Title: USP4 (Ubiquitin carboxyl-terminal hydrolase 4) in Bos taurus

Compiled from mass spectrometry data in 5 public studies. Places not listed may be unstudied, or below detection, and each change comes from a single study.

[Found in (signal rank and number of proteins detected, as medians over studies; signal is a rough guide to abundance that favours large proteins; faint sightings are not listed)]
  myoblasts; no. 760 of 4800 (1 study)
  arcuate nucleus; no. 1800 of 4300 (1 study)
  kidney; no. 2000 of 5200 (1 study)
  granulosa cells; no. 2100 of 4100 (1 study)
  testis; no. 3000 of 4400 (1 study)

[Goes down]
  conventional differentiation medium vs undifferentiated myoblasts in myoblast medium — primary bovine myoblast lines derived from skeletal muscle and expanded in culture — 1.6x (n=2)